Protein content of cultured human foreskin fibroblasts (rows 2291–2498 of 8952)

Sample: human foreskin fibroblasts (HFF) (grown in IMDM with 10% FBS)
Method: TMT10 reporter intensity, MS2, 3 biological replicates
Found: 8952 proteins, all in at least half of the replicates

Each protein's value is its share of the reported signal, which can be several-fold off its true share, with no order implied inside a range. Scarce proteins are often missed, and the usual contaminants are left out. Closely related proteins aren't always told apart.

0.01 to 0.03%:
AAK1 – AP2-associated protein kinase 1
ABCD3 – ATP-binding cassette sub-family D member 3
ABRAXAS2 – BRISC complex subunit Abraxas 2
ACY1 – Aminoacylase-1
ADA – Adenosine deaminase
AIMP2 – Aminoacyl tRNA synthase complex-interacting multifunctional protein 2
ANKRD13A – Ankyrin repeat domain-containing protein 13A
ANKRD28 – Serine/threonine-protein phosphatase 6 regulatory ankyrin repeat subunit A
AQR – RNA helicase aquarius
ARFGAP1 – ADP-ribosylation factor GTPase-activating protein 1
ARL3 – ADP-ribosylation factor-like protein 3
ARL8B – ADP-ribosylation factor-like protein 8B
ARMCX1 – Armadillo repeat-containing X-linked protein 1
ARMT1 – Damage-control phosphatase ARMT1
B2M – Beta-2-microglobulin
BOP1 – Ribosome biogenesis protein BOP1
BTAF1 – TATA-binding protein-associated factor 172
C1GALT1C1 – C1GALT1-specific chaperone 1
C2CD5 – C2 domain-containing protein 5
CACNA2D1 – Voltage-dependent calcium channel subunit alpha-2/delta-1
CALCOCO2 – Calcium-binding and coiled-coil domain-containing protein 2
CASK – Peripheral plasma membrane protein CASK
CCDC25 – Coiled-coil domain-containing protein 25
CD81 – CD81 antigen
CDKN2AIP – CDKN2A-interacting protein
CEBPZ – CCAAT/enhancer-binding protein zeta
CEP290 – Centrosomal protein of 290 kDa
CERT1 – Ceramide transfer protein
CHD2 – Chromodomain-helicase-DNA-binding protein 2
CHERP – Calcium homeostasis endoplasmic reticulum protein
CHMP7 – Charged multivesicular body protein 7
CLCC1 – Chloride channel CLIC-like protein 1
CORO7-PAM16 – Coronin
CPSF7 – Cleavage and polyadenylation specificity factor subunit 7
CRK – Adapter molecule crk
CSNK2B – Casein kinase II subunit beta
CSRP2 – Cysteine and glycine-rich protein 2
CSTF2T – Cleavage stimulation factor subunit 2 tau variant
CTR9 – RNA polymerase-associated protein CTR9 homolog
CTSZ – Cathepsin Z
CWC22 – Pre-mRNA-splicing factor CWC22 homolog
CYC1 – Cytochrome c1, heme protein, mitochondrial
DCUN1D1 – DCN1-like protein 1
DDX56 – Probable ATP-dependent RNA helicase DDX56
DHX38 – Pre-mRNA-splicing factor ATP-dependent RNA helicase PRP16
DNAJC19 – Mitochondrial import inner membrane translocase subunit TIM14
DNAJC2 – DnaJ homolog subfamily C member 2
DNAJC9 – DnaJ homolog subfamily C member 9
DNMT3A – DNA (cytosine-5)-methyltransferase 3A
DNPEP – Aspartyl aminopeptidase
DPYSL4 – Dihydropyrimidinase-related protein 4
DRG1 – Developmentally-regulated GTP-binding protein 1
EHMT1 – Histone-lysine N-methyltransferase EHMT1
ELP2 – Elongator complex protein 2
EMC7 – Endoplasmic reticulum membrane protein complex subunit 7
EP300 – Histone acetyltransferase p300
EPG5 – Ectopic P granules protein 5 homolog
ERGIC3 – Endoplasmic reticulum-Golgi intermediate compartment protein 3
ERH – Enhancer of rudimentary homolog
FAM3C – Protein FAM3C
FANCD2 – Fanconi anemia group D2 protein
FASTKD5 – FAST kinase domain-containing protein 5, mitochondrial
FTH1 – Ferritin heavy chain
GALNT7 – N-acetylgalactosaminyltransferase 7
GEMIN4 – Gem-associated protein 4
GMPPB – Mannose-1-phosphate guanylyltransferase catalytic subunit beta
GNE – Bifunctional UDP-N-acetylglucosamine 2-epimerase/N-acetylmannosamine kinase
GNPNAT1 – Glucosamine 6-phosphate N-acetyltransferase
GNS – N-acetylglucosamine-6-sulfatase
GPKOW – G-patch domain and KOW motifs-containing protein
HADH – Hydroxyacyl-coenzyme A dehydrogenase, mitochondrial
HSPA14 – Heat shock 70 kDa protein 14
HSPBP1 – Hsp70-binding protein 1
IK – Protein Red
ILKAP – Integrin-linked kinase-associated serine/threonine phosphatase 2C
INTS7 – Integrator complex subunit 7
IQSEC1 – IQ motif and SEC7 domain-containing protein 1
ITPRID2 – Protein ITPRID2
JMJD1C – Probable JmjC domain-containing histone demethylation protein 2C
KDM1A – Lysine-specific histone demethylase 1A
KIDINS220 – Kinase D-interacting substrate of 220 kDa
KIF13A – Kinesin-like protein KIF13A
KIF2C – Kinesin-like protein KIF2C
KIRREL1 – Kin of IRRE-like protein 1
LARP4 – La-related protein 4
LIMS3 – LIM and senescent cell antigen-like-containing domain protein
LIN28A – Protein lin-28 homolog A
LRRC8A – Volume-regulated anion channel subunit LRRC8A
LYPLA2 – Acyl-protein thioesterase 2
MAN1B1 – Endoplasmic reticulum mannosyl-oligosaccharide 1,2-alpha-mannosidase
MAP2 – Microtubule-associated protein 2
MAP3K4 – Mitogen-activated protein kinase kinase kinase 4
MAP7 – Ensconsin
MARK2 – Serine/threonine-protein kinase MARK2
MCAM – Cell surface glycoprotein MUC18
MESD – LRP chaperone MESD
MFGE8 – Lactadherin
MLH1 – DNA mismatch repair protein Mlh1
MMS19 – MMS19 nucleotide excision repair protein homolog
MRPL1 – Large ribosomal subunit protein uL1m
NAA35 – N-alpha-acetyltransferase 35, NatC auxiliary subunit
NAXE – NAD(P)H-hydrate epimerase
NDRG3 – Protein NDRG3
NDUFAF2 – NADH dehydrogenase [ubiquinone] 1 alpha subcomplex assembly factor 2
NECTIN2 – Nectin-2
NEDD1 – Protein NEDD1
NENF – Neudesin
NKTR – NK-tumor recognition protein
NT5DC1 – 5'-nucleotidase domain-containing protein 1
NT5DC2 – 5'-nucleotidase domain-containing protein 2
NUDT21 – Cleavage and polyadenylation specificity factor subunit 5
NXN – Nucleoredoxin
OCRL – Inositol polyphosphate 5-phosphatase OCRL
OTUB1 – Ubiquitin thioesterase OTUB1
PAK1IP1 – p21-activated protein kinase-interacting protein 1
PARG – Poly(ADP-ribose) glycohydrolase
PCNT – Pericentrin
PCOLCE – Procollagen C-endopeptidase enhancer 1
PDCD10 – Programmed cell death protein 10
PDCD5 – Programmed cell death protein 5
PDE12 – 2',5'-phosphodiesterase 12
PLBD2 – Putative phospholipase B-like 2
POFUT1 – GDP-fucose protein O-fucosyltransferase 1
POLD3 – DNA polymerase delta subunit 3
POLE – DNA polymerase epsilon catalytic subunit A
POP1 – Ribonucleases P/MRP protein subunit POP1
PPA2 – Inorganic pyrophosphatase 2, mitochondrial
PPIG – Peptidyl-prolyl cis-trans isomerase G
PPP1R9B – Neurabin-2
PSMD10 – 26S proteasome non-ATPase regulatory subunit 10
PSMD8 – 26S proteasome non-ATPase regulatory subunit 8
PTPN14 – Tyrosine-protein phosphatase non-receptor type 14
PTPN2 – Tyrosine-protein phosphatase non-receptor type 2
QSER1 – Glutamine and serine-rich protein 1
RAB11FIP5 – Rab11 family-interacting protein 5
RAB13 – Ras-related protein Rab-13
RABEP2 – Rab GTPase-binding effector protein 2
RABGEF1 – Rab5 GDP/GTP exchange factor
RBBP4 – Histone-binding protein RBBP4
RBM12B – RNA-binding protein 12B
RCOR1 – REST corepressor 1
RDH11 – Retinol dehydrogenase 11
REPS1 – RalBP1-associated Eps domain-containing protein 1
RFC3 – Replication factor C subunit 3
RICTOR – Rapamycin-insensitive companion of mTOR
RIPK2 – Receptor-interacting serine/threonine-protein kinase 2
RMDN1 – Regulator of microtubule dynamics protein 1
RPL27A – Large ribosomal subunit protein uL15
RPS28 – Small ribosomal subunit protein eS28
RRP8 – Ribosomal RNA-processing protein 8
RWDD1 – RWD domain-containing protein 1
SBNO1 – Protein strawberry notch homolog 1
SCPEP1 – Retinoid-inducible serine carboxypeptidase
SEC23B – Protein transport protein Sec23B
SEH1L – Nucleoporin SEH1
SETD2 – Histone-lysine N-methyltransferase SETD2
SF1 – Splicing factor 1
SFXN1 – Sideroflexin-1
SGPL1 – Sphingosine-1-phosphate lyase 1
SH3GLB1 – Endophilin-B1
SHTN1 – Shootin-1
SIPA1L3 – Signal-induced proliferation-associated 1-like protein 3
SLC16A3 – Monocarboxylate transporter 4
SLC25A1 – Tricarboxylate transport protein, mitochondrial
SLC25A22 – Mitochondrial glutamate carrier 1
SLC35B3 – Adenosine 3'-phospho 5'-phosphosulfate transporter 2
SLC4A7 – Sodium bicarbonate cotransporter 3
SLMAP – Sarcolemmal membrane-associated protein
SMARCD2 – SWI/SNF-related matrix-associated actin-dependent regulator of chromatin subfamily D member 2
SMC6 – Structural maintenance of chromosomes protein 6
SNRPA1 – U2 small nuclear ribonucleoprotein A'
SNX4 – Sorting nexin-4
SOX2 – Transcription factor SOX-2
SRA1 – Steroid receptor RNA activator 1
SRSF9 – Serine/arginine-rich splicing factor 9
STAMBP – STAM-binding protein
STK4 – Serine/threonine-protein kinase 4
STRN4 – Striatin-4
STX4 – Syntaxin-4
SUN2 – SUN domain-containing protein 2
TAB1 – TGF-beta-activated kinase 1 and MAP3K7-binding protein 1
TASOR – Protein TASOR
TBC1D23 – TBC1 domain family member 23
TBCA – Tubulin-specific chaperone A
TBK1 – Serine/threonine-protein kinase TBK1
TCF20 – Transcription factor 20
THUMPD3 – tRNA (guanine(6)-N(2))-methyltransferase THUMP3
TKFC – Triokinase/FMN cyclase
TRMT5 – tRNA (guanine(37)-N(1))-methyltransferase
TSC2 – Tuberin
TSPO – Translocator protein
TUT4 – Terminal uridylyltransferase 4
UBXN1 – UBX domain-containing protein 1
UCHL5 – Ubiquitin carboxyl-terminal hydrolase isozyme L5
URB1 – Nucleolar pre-ribosomal-associated protein 1
USP39 – Ubiquitin carboxyl-terminal hydrolase 39
VAMP3 – Vesicle-associated membrane protein 3
VASN – Vasorin
VPS11 – Vacuolar protein sorting-associated protein 11 homolog
VPS26B – Vacuolar protein sorting-associated protein 26B
WDFY1 – WD repeat and FYVE domain-containing protein 1
WDR12 – Ribosome biogenesis protein WDR12
XAB2 – Pre-mRNA-splicing factor SYF1
ZC2HC1A – Zinc finger C2HC domain-containing protein 1A
ZMYM3 – Zinc finger MYM-type protein 3
ZMYM4 – Zinc finger MYM-type protein 4
ZNF326 – DBIRD complex subunit ZNF326
ZZEF1 – Zinc finger ZZ-type and EF-hand domain-containing protein 1